# Soluble proteome of wild-type Saccharomyces cerevisiae after one hour at 37 °C versus 25 °C

Wild-type baker's yeast was moved from 25 °C to 37 °C for one hour, and the soluble fraction was kept after ultracentrifugation. This moderate heat stress activates the Hsf1 chaperone program and the Msn2/4 general stress program.

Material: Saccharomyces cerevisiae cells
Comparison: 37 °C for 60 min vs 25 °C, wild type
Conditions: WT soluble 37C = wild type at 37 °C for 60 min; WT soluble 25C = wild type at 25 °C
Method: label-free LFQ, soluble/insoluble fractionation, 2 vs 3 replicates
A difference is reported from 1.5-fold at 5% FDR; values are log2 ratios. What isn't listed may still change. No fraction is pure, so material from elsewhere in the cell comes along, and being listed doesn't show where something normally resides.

Of 2391 proteins tested, 70 were higher and 1 lower in “WT soluble 37C” than in “WT soluble 25C”.

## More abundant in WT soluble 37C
Heat shock protein SSA4 (SSA4) [P22202]: +10.4; Aldehyde dehydrogenase [NAD(P)+] 2 (ALD3) [P54114]: +7.5; D-lactate dehydrogenase [cytochrome] 1, mitochondrial (DLD1) [P32891]: +5.7; 12 kDa heat shock protein (HSP12) [P22943]: +5.5; Bifunctional purine biosynthesis protein ADE17 (ADE17) [P38009]: +5.5; Catalase T (CTT1) [P06115]: +5.0; Carboxypeptidase Y inhibitor (TFS1) [P14306]: +4.7; 6-phosphogluconolactonase 4 (SOL4) [P53315]: +4.4; Heat shock protein 26 (HSP26) [P15992]: +4.4; Restriction of telomere capping protein 3 (RTC3) [P38804]: +4.2; Heat shock protein 42 (HSP42) [Q12329]: +4.1; Uncharacterized protein YNR034W-A (YNR034W-A) [Q3E841]: +3.9; Inactive diphosphatase DCS2 (DCS2) [Q12123]: +3.7; Protein SDS24 (SDS24) [P38314]: +3.6; Serine/threonine-protein kinase TDA1 (TDA1) [Q03533]: +3.5; Heat shock protein homolog SSE2 (SSE2) [P32590]: +3.5; Phosphoglucomutase 2 (PGM2) [P37012]: +3.5; Phosphoglycerate mutase 2 (GPM2) [Q12008]: +3.5; Uncharacterized protein YMR196W (YMR196W) [Q04336]: +3.3.
ATP-dependent molecular chaperone HSP82 (HSP82) [P02829]: +3.2; Trehalose synthase complex regulatory subunit TSL1 (TSL1) [P38427]: +3.1; Glycogen phosphorylase (GPH1) [P06738]: +3.0; Probable oxidoreductase AIM17 (AIM17) [P23180]: +3.0; Ornithine aminotransferase (CAR2) [P07991]: +2.9; Glutamate decarboxylase (GAD1) [Q04792]: +2.9; Heat shock protein 78, mitochondrial (HSP78) [P33416]: +2.8; Glycerol 2-dehydrogenase (NADP(+)) (GCY1) [P14065]: +2.7; NAD(P)H-hydrate epimerase (NNR1) [P40165]: +2.7; Heat shock protein 104 (HSP104) [P31539]: +2.6; NADPH-dependent aldose reductase GRE3 (GRE3) [P38715]: +2.4; Glyceraldehyde-3-phosphate dehydrogenase 1 (TDH1) [P00360]: +2.4; (R,R)-butanediol dehydrogenase (BDH1) [P39714]: +2.3; Glucokinase-1 (GLK1) [P17709]: +2.3; Hexokinase-1 (HXK1) [P04806]: +2.3; UPF0659 protein YMR090W (YMR090W) [Q04304]: +2.3; Nicotinamidase (PNC1) [P53184]: +2.3; Uncharacterized oxidoreductase YJR096W (YJR096W) [P47137]: +2.2; Glycerol-1-phosphate phosphohydrolase 2 (GPP2) [P40106]: +2.1.
Cytosolic neutral trehalase (NTH1) [P32356]: +2.1; Probable ATP-dependent kinase TDA10 (TDA10) [P42938]: +2.1; Aldehyde dehydrogenase [NAD(P)+] 1 (ALD2) [P47771]: +2.1; Trehalose-phosphatase (TPS2) [P31688]: +2.1; Heat shock protein SSA1 (SSA1) [P10591]: +2.0; Protein YGP1 (YGP1) [P38616]: +1.9; Alpha,alpha-trehalose-phosphate synthase [UDP-forming] 56 kDa subunit (TPS1) [Q00764]: +1.8; Peroxiredoxin AHP1 (AHP1) [P38013]: +1.8; Oxygen-dependent coproporphyrinogen-III oxidase (HEM13) [P11353]: +1.8; Glutathione-independent glyoxalase HSP31 (HSP31) [Q04432]: +1.7; Protein RFS1 (RFS1) [P38234]: +1.7; Protoplast secreted protein 2 (PST2) [Q12335]: +1.7; Glyoxylate reductase 1 (GOR1) [P53839]: +1.7; Glyceraldehyde-3-phosphate dehydrogenase 2 (TDH2) [P00358]: +1.6; Vacuolar aminopeptidase 1 (APE1) [P14904]: +1.5; NADPH-dependent alpha-keto amide reductase (YDL124W) [Q07551]: +1.5; UTP--glucose-1-phosphate uridylyltransferase (UGP1) [P32861]: +1.4; Hsp90 co-chaperone AHA1 (AHA1) [Q12449]: +1.4; m7GpppX diphosphatase (DCS1) [Q06151]: +1.3.
S-formylglutathione hydrolase (YJL068C) [P40363]: +1.3; Saccharopepsin (PEP4) [P07267]: +1.2; Dihydroxyacetone kinase 1 (DAK1) [P54838]: +1.1; Hsp70 nucleotide exchange factor FES1 (FES1) [P38260]: +1.1; Heat shock protein STI1 (STI1) [P15705]: +1.1; Glycerol-3-phosphate dehydrogenase [NAD(+)] 1 (GPD1) [Q00055]: +1.1; Phosphoglycerate kinase (PGK1) [P00560]: +1.1; Small ribosomal subunit protein eS21B (RPS21B) [Q3E754]: +1.0; ATP-dependent molecular chaperone HSC82 (HSC82) [P15108]: +1.0; Potassium-activated aldehyde dehydrogenase, mitochondrial (ALD4) [P46367]: +1.0; 10 kDa heat shock protein, mitochondrial (HSP10) [P38910]: +1.0; Protein SIS1 (SIS1) [P25294]: +0.9; Endoplasmic reticulum chaperone BiP (KAR2) [P16474]: +0.8.

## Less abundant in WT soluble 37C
U3 small nucleolar RNA-associated protein 20 (UTP20) [P35194]: -2.8.

The change is almost entirely upward. It is led by chaperones (SSA4, HSP26, HSP42, HSP82, HSP104, SSE2) and by Msn2/4-type stress proteins such as HSP12, CTT1 and the trehalose enzymes TSL1 and TPS1.